**TMA7 – Translation machinery-associated protein 7 in Saccharomyces cerevisiae [Q3E764]**

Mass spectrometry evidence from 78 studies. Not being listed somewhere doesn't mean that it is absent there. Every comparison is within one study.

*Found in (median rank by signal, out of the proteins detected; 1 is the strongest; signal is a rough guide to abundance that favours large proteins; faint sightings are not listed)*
- colonies  rank 610 of 2500 (1 study)
- cultured cells  rank 710 of 3200 (73 studies, middle half 490 to 990)
- meiotic cells  rank 1200 of 2600 (1 study)

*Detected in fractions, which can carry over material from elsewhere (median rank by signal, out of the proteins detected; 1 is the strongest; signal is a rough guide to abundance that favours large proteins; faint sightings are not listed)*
- cultured cells, 78,000 g pellet  rank 200 of 2800 (1 study)
- cultured cells, nucleus  rank 280 of 3300 (1 study)
- cultured cells, 24,000 g pellet  rank 340 of 3400 (1 study)
- cultured cells, chromatin  rank 440 of 4000 (1 study)
- cultured cells, crude membranes  rank 480 of 3500 (1 study)
- cultured cells, 12,000 g pellet  rank 530 of 3600 (1 study)
- cultured cells, cytosol  rank 480 of 2600 (1 study)
- cultured cells, insoluble fraction  rank 650 of 2800 (1 study)
- cultured cells, 1,000 g pellet  rank 770 of 3900 (1 study)
- cultured cells, soluble fraction  rank 640 of 2700 (1 study)
- cultured cells, 6,000 g pellet  rank 800 of 4000 (1 study)
- cultured cells, 3,000 g pellet  rank 820 of 3900 (1 study)
- cultured cells, mitochondria  rank 870 of 4100 (1 study)

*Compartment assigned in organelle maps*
- cytosol  yeast cells

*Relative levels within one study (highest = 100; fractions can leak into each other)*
- fractions of cultured cells: crude membranes 100, whole 55, ER membranes, Rtn1 immunoisolation 28, carbonate-washed membranes 4
- fractions of cultured cells: 30 kDa filter retentate 100, 50 kDa filter retentate 47, 100 kDa filter retentate 23
- fractions of cultured cells: 78,000 g pellet 100, 24,000 g pellet 41, cytosol 30, 12,000 g pellet 27, down to 6,000 g pellet 21

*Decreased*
- tunicamycin (4 h) vs untreated, in rpn4 deletion cells [wild-type Saccharomyces cerevisiae cells grown in SCD medium]: 1.8-fold (n=4)
- 42 °C for 60 min vs 25 °C, wild type [Saccharomyces cerevisiae cells]: 2.4-fold (n=3)
- 42 °C for 60 min vs 25 °C, Hsf1-depleted Msn2/4-deleted cells [Saccharomyces cerevisiae cells]: 4.4-fold (n=3)
- 37 °C for 60 min vs 25 °C, Hsf1-depleted Msn2/4-deleted cells [Saccharomyces cerevisiae cells]: 2.1-fold (n=3)
- Hsf1 depletion with Msn2/Msn4 deletion vs wild type, at 37 °C for 60 min [Saccharomyces cerevisiae cells]: 2-fold (n=3)
- Hsf1 depletion with Msn2/Msn4 deletion vs control strain, at 42 °C for 30 min [Saccharomyces cerevisiae anchor-away strain cells]: 1.7-fold (n=3)

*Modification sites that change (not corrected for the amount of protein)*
- S49 phosphorylation (Q3E764): rapamycin for 1 h vs untreated, in npr1 deletion cells [Saccharomyces cerevisiae cells grown in synthetic dextrose complete medium]: 1.6-fold lower (n=3)